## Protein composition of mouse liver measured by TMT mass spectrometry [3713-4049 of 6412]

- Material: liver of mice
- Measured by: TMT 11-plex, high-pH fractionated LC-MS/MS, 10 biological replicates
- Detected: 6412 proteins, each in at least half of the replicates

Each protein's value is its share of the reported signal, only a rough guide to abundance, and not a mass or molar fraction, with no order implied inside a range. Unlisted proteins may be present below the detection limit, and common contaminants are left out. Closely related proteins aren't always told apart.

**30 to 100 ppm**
gene	protein id	description
1700021F05Rik	D3Z316	Protein 1700021F05Rik
Aak1	Q3UHJ0	AP2-associated protein kinase 1
Abhd15	Q5F2F2	Protein ABHD15
Abhd6	Q8R2Y0	Monoacylglycerol lipase ABHD6
Acot2	Q9QYR9	Acyl-coenzyme A thioesterase 2, mitochondrial
Acsm2	Q8K0L3	Acyl-coenzyme A synthetase ACSM2, mitochondrial
Actc1	P68033	Actin, alpha cardiac muscle 1
Adck1	Q9D0L4	AarF domain-containing protein kinase 1
Adnp	Q3UYC8	Uncharacterized protein
Alg11	A0A077K846	Mannosyltransferase IV(V)
Amdhd2	Q8JZV7	N-acetylglucosamine-6-phosphate deacetylase
Anks1	Q3UHP6	Ankyrin repeat and SAM domain containing 1
Anp32b	Q9EST5	Acidic leucine-rich nuclear phosphoprotein 32 family member B
Apoc3	E9QP56	Apolipoprotein C-III
Apol9a	Q8VDU3	Apol9a protein
Aqp1	Q02013	Aquaporin-1
Arhgap29	Q8CGF1	Rho GTPase-activating protein 29
Arid1a	E9QAQ7	AT-rich interactive domain-containing protein 1A
Arl8a	Q8VEH3	ADP-ribosylation factor-like protein 8A
Ate1	A0A1L1SQ41	Arginyl-tRNA--protein transferase 1
Atp2b4	D1FNM9	Calcium-transporting ATPase
Atp6v1f	Q9D1K2	V-type proton ATPase subunit F
B4galnt1	A0A1Z4EAV4	Beta-1,4-N-acetyl-galactosaminyl transferase 1
Bcl2l1	O35843	Bcl-x-gamma
Bcr	Q6PAJ1	Breakpoint cluster region protein
Bhmt2	Q91WS4	S-methylmethionine--homocysteine S-methyltransferase BHMT2
Bmp1	P98063	Bone morphogenetic protein 1
Bola2	Q8BGS2	BolA-like protein 2
Brat1	E9QLK3	BRCA1-associated ATM activator 1
Brd3	Q8K2F0	Bromodomain-containing protein 3
Brix1	Q9DCA5	Ribosome biogenesis protein BRX1 homolog
Brox	Q8K2Q7	BRO1 domain-containing protein BROX
Bud31	Q6PGH1	Protein BUD31 homolog
C7	D3YXF5	Complement component C7
Capn7	Q9R1S8	Calpain-7
Carnmt1	Q80UY1	Carnosine N-methyltransferase
Ccdc9	D3YW42	Coiled-coil domain-containing protein 9
Cd2bp2	Q69ZP6	MKIAA1178 protein
Cdc123	Q8CII2	Translation initiation factor eIF2 assembly protein
Cdc40	Q9DC48	Pre-mRNA-processing factor 17
Cdc42bpg	Q80UW5	Serine/threonine-protein kinase MRCK gamma
Cetn2	Q9R1K9	Centrin-2
Chchd7	Q8K2Q5	Coiled-coil-helix-coiled-coil-helix domain-containing protein 7
Chmp5	Q9D7S9	Charged multivesicular body protein 5
Ciao1	Q99KN2	Probable cytosolic iron-sulfur protein assembly protein CIAO1
Clasp2	B9EJA4	Clasp2 protein
Clec2d	Q91V08	C-type lectin domain family 2 member D
Clec3b	P43025	Tetranectin
Cln5	B2RUP8	Ceroid-lipofuscinosis, neuronal 5
Cnot3	Q8K0V4	CCR4-NOT transcription complex subunit 3
Cnot6l	Q8VEG6	CCR4-NOT transcription complex subunit 6-like
Coa6	Q8BGD8	Cytochrome c oxidase assembly factor 6 homolog
Commd10	Q3TKN7	COMM domain containing 10, isoform CRA_c
Commd2	Q497T6	COMM domain containing 2
Commd5	A0A0R4J0U7	COMM domain-containing protein 5
Cops8	Q8VBV7	COP9 signalosome complex subunit 8
Copz2	Q9JHH9	Coatomer subunit zeta-2
Cox15	Q8BJ03	Heme A synthase COX15
Cpeb3	A0A0R4J102	Cytoplasmic polyadenylation element-binding protein 3
Crlf3	Q9Z2L7	Cytokine receptor-like factor 3
Crybg1	A0A0G2JG52	Crystallin beta-gamma domain-containing 1
Csrp2	A0A1W2P845	Cysteine and glycine-rich protein 2
Ctdp1	Q3U0S4	Uncharacterized protein
Cwc15	Q9JHS9	Spliceosome-associated protein CWC15 homolog
Cwc22	Q8C5N3	Pre-mRNA-splicing factor CWC22 homolog
Cyp2a4	P15392	Cytochrome P450 2A4
Cyp2c55	Q9D816	Cytochrome P450 2C55
Cyp2c69	E9PXC3	Cytochrome P450, family 2, subfamily c, polypeptide 69
Cyp2u1	Q9CX98	Cytochrome P450 2U1
D2hgdh	E9QN44	D-2-hydroxyglutarate dehydrogenase, mitochondrial
D8Ertd738e	Q8R1F0	Leydig cell tumor 10 kDa protein homolog
Dcaf7	P61963	DDB1- and CUL4-associated factor 7
Dhx58	Q99J87	ATP-dependent RNA helicase DHX58
Dicer1	Q8R418	Endoribonuclease Dicer
Dis3l	Q8C0S1	DIS3-like exonuclease 1
Dmac2l	Q9CRA7	ATP synthase subunit s, mitochondrial
Dph5	Q9CWQ0	Diphthine methyl ester synthase
Dynll1	P63168	Dynein light chain 1, cytoplasmic
Dyrk1a	A9C475	Dual-specificity tyrosine-(Y)-phosphorylation regulated kinase 1a
Ecd	Q9CS74	Protein ecdysoneless homolog
Eif2ak2	Q03963	Interferon-induced, double-stranded RNA-activated protein kinase
Elmod2	Q8BGF6	ELMO domain-containing protein 2
Eml3	Q8VC03	Echinoderm microtubule-associated protein-like 3
Eno3	P21550	Beta-enolase
Enoph1	Q8BGB7	Enolase-phosphatase E1
Eny2	Q9JIX0	Transcription and mRNA export factor ENY2
Erh	G3UW85	Enhancer of rudimentary homolog
Exosc2	Q8VBV3	Exosome complex component RRP4
Exosc4	Q921I9	Exosome complex component RRP41
F11	Q91Y47	Coagulation factor XI
Fadd	Q61160	FAS-associated death domain protein
Fam210a	Q8BGY7	Protein FAM210A
Fam50a	Q9WV03	Protein FAM50A
Fbxo21	Q8VDH1	F-box only protein 21
Fbxw11	Q5SRY7	F-box/WD repeat-containing protein 11
Ferry3	Q91YN0	FERRY endosomal RAB5 effector complex subunit 3
Fgd6	Q69ZL1	FYVE, RhoGEF and PH domain-containing protein 6
Fn3k	Q9ER35	Fructosamine-3-kinase
Fpgs	P48760	Folylpolyglutamate synthase, mitochondrial
Frg1	Q78P92	FSHD Region Gene 1 protein
Fuom	F6SJM7	Fucose mutarotase
Fxn	Q3TV21	Frataxin
Galc	P54818	Galactocerebrosidase
Gbp2	Q9Z0E6	Guanylate-binding protein 2
Gbp3	Q61107	Guanylate-binding protein 3
Gbp6	A0A0G2JDV3	Guanylate-binding protein 6
Gm10073	E9Q3T0	Predicted pseudogene 10073
Gm45927	B2M0S2	Secretory carrier-associated membrane protein
Gna12	P27600	Guanine nucleotide-binding protein subunit alpha-12
Gnai3	Q9DC51	Guanine nucleotide-binding protein G(i) subunit alpha-3
Gnb1	Q3TQ70	Beta1 subnuit of GTP-binding protein
Gng5	Q80SZ7	Guanine nucleotide-binding protein G(I)/G(S)/G(O) subunit gamma-5
Gnl3	Q3TK27	Uncharacterized protein
Gpat4	Q8K2C8	Glycerol-3-phosphate acyltransferase 4
Gsk3a	Q2NL51	Glycogen synthase kinase-3 alpha
Gtf2e1	Q9D0D5	General transcription factor IIE subunit 1
Gtf2e2	Q9CWC4	Transcription initiation factor IIE subunit beta
Gtf3c4	Q501L4	General transcription factor IIIC, polypeptide 4
Gtpbp8	Q9CY28	GTP-binding protein 8
Hax1	B9EJR4	HCLS1-associated protein X-1
Helb	Q6NVF4	DNA helicase B
Hikeshi	Q9DD02	Protein Hikeshi
Hmga1	P17095	High mobility group protein HMG-I/HMG-Y
Hspbp1	Q99P31	Hsp70-binding protein 1
Hycc2	Q8C729	Hyccin 2
Ifi211	P0DOV1	Interferon-activable protein 211
Il16	O54824	Pro-interleukin-16
Il1rap	Q3V2X3	Uncharacterized protein
il6st	H6WCS3	Interleukin-6 signal transductor
Inpp5b	Q8K337	Type II inositol 1,4,5-trisphosphate 5-phosphatase
Ints3	Q7TPD0	Integrator complex subunit 3
Ints4	Q8CIM8	Integrator complex subunit 4
Ints7	A0A0R4J0E4	Integrator complex subunit 7
Irs1	P35569	Insulin receptor substrate 1
Isca2	Q9DCB8	Iron-sulfur cluster assembly 2 homolog, mitochondrial
Isyna1	Q9JHU9	Inositol-3-phosphate synthase 1
Itfg1	Q99KW9	T-cell immunomodulatory protein
Itfg2	Q91WI7	KICSTOR complex protein ITFG2
Itga2b	B2RPR7	Integrin alpha 2b
Itgb3	O54890	Integrin beta-3
Itgb5	G5E8F8	Integrin beta
Lage3	Q9CR70	EKC/KEOPS complex subunit Lage3
Lamb1	B9EKB0	Laminin B1 subunit 1
Lamtor1	Q9CQ22	Ragulator complex protein LAMTOR1
Lancl2	Q9JJK2	LanC-like protein 2
Larp1b	F6U5V1	La ribonucleoprotein domain family, member 1B
Las1l	A2BE28	Ribosomal biogenesis protein LAS1L
Lcat	Q9CW47	Uncharacterized protein
Leo1	Q5XJE5	RNA polymerase-associated protein LEO1
Lgalsl	Q8VED9	Galectin-related protein
Lin7c	O88952	Protein lin-7 homolog C
Lipe	E9Q4M2	Hormone-sensitive lipase
Lmbrd2	Q8C561	G-protein coupled receptor-associated protein LMBRD2
Lnpep	Q8C129	Leucyl-cystinyl aminopeptidase
Lsm3	P62311	U6 snRNA-associated Sm-like protein LSm3
Lsm4	Q9CY46	LSM4 homolog, U6 small nuclear RNA associated (S. cerevisiae), isoform CRA_b
Lztfl1	Q8CDG8	Uncharacterized protein
Mad1l1	Q9WTX8	Mitotic spindle assembly checkpoint protein MAD1
Mapkap1	Q8BKH7	Target of rapamycin complex 2 subunit MAPKAP1
Mcam	Q8R2Y2	Cell surface glycoprotein MUC18
Mcc	E9PWI3	Mutated in colorectal cancers
Mcmbp	Q8R3C0	Mini-chromosome maintenance complex-binding protein
Mdp1	Q9D967	Magnesium-dependent phosphatase 1
Mgmt	P26187	Methylated-DNA--protein-cysteine methyltransferase
Micos10	Q7TNS2	MICOS complex subunit Mic10
Mink1	Q9JM52	Misshapen-like kinase 1
Mios	Q8VE19	GATOR2 complex protein MIOS
Mob4	Q3UGM5	Uncharacterized protein
Mpv17	G3UVW1	Mpv17 transgene, kidney disease mutant, isoform CRA_b
Mroh1	E0CZ22	Maestro heat-like repeat-containing protein family member 1
Mrpl18	Q9CQL5	Large ribosomal subunit protein uL18m
Mrpl20	Q9CQL4	Large ribosomal subunit protein bL20m
Mrpl23	O35972	Large ribosomal subunit protein uL23m
Mrpl51	Q9CPY1	Large ribosomal subunit protein mL51
Mrps21	Q059G7	MCG16762, isoform CRA_a
Mul1	Q8VCM5	Mitochondrial ubiquitin ligase activator of NFKB 1
Myl1	Q545T7	MCG121569, isoform CRA_a
Myorg	Q69ZQ1	Myogenesis-regulating glycosidase
Naalad2	G3UWC2	N-acetylated alpha-linked acidic dipeptidase 2, isoform CRA_a
Nagk	Q9D997	N-acetyl-D-glucosamine kinase
Ncbp3	Q8BZR9	Nuclear cap-binding protein subunit 3
Ncstn	Q6ZQF2	MKIAA0253 protein
ND5	A0A023J672	NADH-ubiquinone oxidoreductase chain 5
Ndufa3	Q9CQ91	NADH dehydrogenase [ubiquinone] 1 alpha subcomplex subunit 3
Ndufaf6	A2AIL4	NADH dehydrogenase (ubiquinone) complex I, assembly factor 6
Nenf	Q9CQ45	Neudesin
Nfib	A2BG77	Nuclear factor 1
Nfx1	B1AY10	Transcriptional repressor NF-X1
Nmnat3	Q99JR6	Nicotinamide/nicotinic acid mononucleotide adenylyltransferase 3
Nnmt	O55239	Nicotinamide N-methyltransferase
Nptn	P97300	Neuroplastin
Nrn1	D3Z4E2	Neuritin
Nsun4	Q9CZ57	5-cytosine rRNA methyltransferase NSUN4
Nubp1	Q9R060	Cytosolic Fe-S cluster assembly factor NUBP1
Otud4	B2RRE7	OTU domain-containing protein 4
P4ha1	Q3UF16	Uncharacterized protein
Paip1	F6Y616	Polyadenylate-binding protein-interacting protein 1
Pak4	Q8BTW9	Serine/threonine-protein kinase PAK 4
Pank1	Q8K4K6	Pantothenate kinase 1
Paqr9	Q6TCG2	Membrane progesterone receptor epsilon
Parvb	Q9ES46	Beta-parvin
Pawr	Q925B0	PRKC apoptosis WT1 regulator protein
Pbdc1	Q9D0B6	Protein PBDC1
Pdcl	Q3UZN6	Uncharacterized protein
Pdf	S4R2K0	Peptide deformylase, mitochondrial
Pdzd8	B9EJ80	PDZ domain-containing protein 8
Pecam1	B1ARB3	Platelet endothelial cell adhesion molecule
Pex13	Q9D0K1	Peroxisomal membrane protein PEX13
Phykpl	Q8R1K4	5-phosphohydroxy-L-lysine phospho-lyase
Pkn1	P70268	Serine/threonine-protein kinase N1
Pla2g15	Q8VEB4	Lysosomal phospholipase A and acyltransferase
Plin5	Q8BVZ1	Perilipin-5
Plscr1	Q9JJ00	Phospholipid scramblase 1
Plscr2	Q9DCW2	Phospholipid scramblase 2
Plxnb1	B2RWT9	Plexin B1
Pnpla6	Q3TRM4	Patatin-like phospholipase domain-containing protein 6
Polr1a	O35134	DNA-directed RNA polymerase I subunit RPA1
Ppp2ca	P63330	Serine/threonine-protein phosphatase 2A catalytic subunit alpha isoform
Ppp3r1	Q63810	Calcineurin subunit B type 1
Ppp4c	P97470	Serine/threonine-protein phosphatase 4 catalytic subunit
Ppp4r1	E9QPR5	Serine/threonine-protein phosphatase 4 regulatory subunit 1
Prkaca	P05132	cAMP-dependent protein kinase catalytic subunit alpha
Prpf38b	Q80SY5	Pre-mRNA-splicing factor 38B
Psd3	A0A1D5RMH7	PH and SEC7 domain-containing protein 3
Ptprj	E9Q4S7	Receptor-type tyrosine-protein phosphatase eta
Pusl1	A2ADA5	tRNA pseudouridine synthase-like 1
Pxk	Q8BX57	PX domain-containing protein kinase-like protein
Q3V455	Q3V455	Nicotinamide-nucleotide adenylyltransferase
Q80WR5	Q80WR5	UPF0688 protein C1orf174 homolog
Q8C9M6	Q8C9M6	Large ribosomal subunit protein bL33m
Q9D9H8	Q9D9H8	Mitochondrial protein C2orf69 homolog
Rala	P63321	Ras-related protein Ral-A
Rarres2	A0A0N4SVV4	Retinoic acid receptor responder protein 2
Rbm7	Q9CQT2	RNA-binding protein 7
Rbpms2	Q8VC52	RNA-binding protein with multiple splicing 2
Rcc1	Q6PFB2	Rcc1 protein
Rdh10	Q8VCH7	Retinol dehydrogenase 10
Rdh16	O54909	Retinol dehydrogenase 16
Renbp	P82343	N-acylglucosamine 2-epimerase
Rfc4	Q3UI84	Replication factor C subunit 4
Rhpn2	Q8BWR8	Rhophilin-2
Rictor	Q6QI06	Rapamycin-insensitive companion of mTOR
Riok3	Q3V2R6	Serine/threonine-protein kinase RIO3
Rnase4	Q6NXX2	Rnase4 protein
Rnf181	Q9CY62	E3 ubiquitin-protein ligase RNF181
Rnf185	Q91YT2	E3 ubiquitin-protein ligase RNF185
Rnf31	Q6WIZ9	Putative Ariadne-like ubiquitin ligase PAUL
Rngtt	Q3UA94	mRNA-capping enzyme
Rnps1	Q62150	RNA/DNA-binding protein
Rp2	Q9EPK2	Protein XRP2
Rps6kb2	Q9Z1M4	Ribosomal protein S6 kinase beta-2
Rrp9	Q91WM3	U3 small nucleolar RNA-interacting protein 2
S100a11	P50543	Protein S100-A11
S100a6	P14069	Protein S100-A6
Samd9l	E9PX59	Sterile alpha motif domain-containing protein 9-like
Sap30bp	Q02614	SAP30-binding protein
Saraf	A0A0R4J0D1	Store-operated calcium entry-associated regulatory factor
Sdhaf4	Q8BTE0	Succinate dehydrogenase assembly factor 4, mitochondrial
Seh1l	Q8R2U0	Nucleoporin SEH1
Selenop	P70274	Selenoprotein P
Sept8	B1AQZ0	Septin-8
Sf3b6	P59708	Splicing factor 3B subunit 6
Shfl	Q8CAK3	Shiftless antiviral inhibitor of ribosomal frameshifting protein homolog
Sigirr	Q9JLZ8	Single Ig IL-1-related receptor
Slc1a2	Q3USU5	Amino acid transporter
Slc35a3	E9Q3V2	UDP-N-acetylglucosamine transporter
Slc35d1	A2AKQ0	Nucleotide sugar transporter SLC35D1
Slc6a13	P31649	Sodium- and chloride-dependent GABA transporter 2
Smad2	Q62432	Mothers against decapentaplegic homolog 2
Smarca4	A0A0R4J170	Transcription activator BRG1
Smcr8	Q3UMB5	Guanine nucleotide exchange protein SMCR8
Smg7	Q5RJH6	Nonsense-mediated mRNA decay factor SMG7
Snap23	Q9D3L3	Synaptosomal-associated protein
Snrnp40	Q6PE01	U5 small nuclear ribonucleoprotein 40 kDa protein
Snrpb2	Q9CQI7	U2 small nuclear ribonucleoprotein B''
Snrpf	Q6NZQ3	Snrpf protein
Sntb2	Q3V2N5	Uncharacterized protein
Spryd7	Q3TFQ1	SPRY domain-containing protein 7
Sptlc1	O35704	Serine palmitoyltransferase 1
Sqle	Q3TQK8	Squalene epoxidase
Sra1	Q80VJ2	Steroid receptor RNA activator 1
Srek1	Q8BZX4	Splicing regulatory glutamine/lysine-rich protein 1
Srp19	Q9D104	Signal recognition particle 19 kDa protein
St3gal5	O88829	Lactosylceramide alpha-2,3-sialyltransferase
Steap3	E9QN92	Metalloreductase STEAP3
Stmn1	P54227	Stathmin
Sun2	Q8BJS4	SUN domain-containing protein 2
Surf4	Q3U7E6	Uncharacterized protein
Susd2	Q9DBX3	Sushi domain-containing protein 2
Tacc2	E9Q8T1	Transforming acidic coiled-coil-containing protein 2
Tbc1d13	Q8R3D1	TBC1 domain family member 13
Tbce	Q8CIV8	Tubulin-specific chaperone E
Timm17b	Q3UBR8	Mitochondrial import inner membrane translocase subunit TIM17
Tlcd4	Q8CGF5	TLC domain-containing protein 4
Tma16	Q9CR02	Translation machinery-associated protein 16
Tmem129	Q8K304	E3 ubiquitin-protein ligase TM129
Tmem19	Q91W52	Transmembrane protein 19
Tmprss6	Q9DBI0	Transmembrane protease serine 6
Tmsb15l	Q8C0W0	Thymosin beta 15b-like
Tomm40	Q9QYA2	Mitochondrial import receptor subunit TOM40 homolog
Tpd52	F8WHQ1	Tumor protein D52
Tra2a	E9QP00	Transformer-2 protein homolog alpha
Trappc4	Q9ES56	Trafficking protein particle complex subunit 4
Trim12c	D3Z3L3	Tripartite motif-containing 12C
Trim21	Q921V6	Trim21 protein
Trir	Q9D735	Telomerase RNA component interacting RNase
Trmt112	Q5M8M3	Uncharacterized protein
Trmt2a	E9PUQ7	tRNA (uracil-5-)-methyltransferase homolog A
Trp53rkb	Q543M9	MCG14605, isoform CRA_c
Tsc22d3	Q9Z2S7	TSC22 domain family protein 3
Tsnax	Q9QZE7	Translin-associated protein X
Tsr2	H7BWY8	Pre-rRNA-processing protein TSR2 homolog
Ttc39b	Q8BYY4	Tetratricopeptide repeat protein 39B
Ttll12	Q3UDE2	Tubulin--tyrosine ligase-like protein 12
Ttyh2	Q3TH73	Protein tweety homolog 2
Txnrd3	Q99MD6	Thioredoxin reductase 3
Tyk2	E9QJS1	Tyrosine-protein kinase
Tysnd1	Q9DBA6	Peroxisomal leader peptide-processing protease
Tyw1	Q8BJM7	S-adenosyl-L-methionine-dependent tRNA 4-demethylwyosine synthase TYW1
Ube2l6	Q9QZU9	Ubiquitin/ISG15-conjugating enzyme E2 L6
Ube2v2	Q9D2M8	Ubiquitin-conjugating enzyme E2 variant 2
Ubl5	E0CZB3	Ubiquitin-like protein 5
Uhrf1bp1	Q570Z6	MKIAA4127 protein
Upp2	Q8R093	Uridine phosphorylase
Use1	E9Q496	Vesicle transport protein USE1
Utp15	Q3TN42	Uncharacterized protein
Utp3	Q9JI13	Something about silencing protein 10
Wdr13	Q32P16	WD repeat domain 13
Wdr37	Q3UK24	Uncharacterized protein
Wdr7	Q920I9	WD repeat-containing protein 7
Zbtb7b	Q64321	Zinc finger and BTB domain-containing protein 7B
Zmiz1	Q6P1E1	Zinc finger MIZ domain-containing protein 1
Znf330	Q922H9	Zinc finger protein 330
Znf706	Q9D115	Zinc finger protein 706
Zng1	Q8VEH6	Zinc-regulated GTPase metalloprotein activator 1
Znrd2	P56873	Protein ZNRD2
Zranb2	B2RRT9	Zinc finger Ran-binding domain-containing protein 2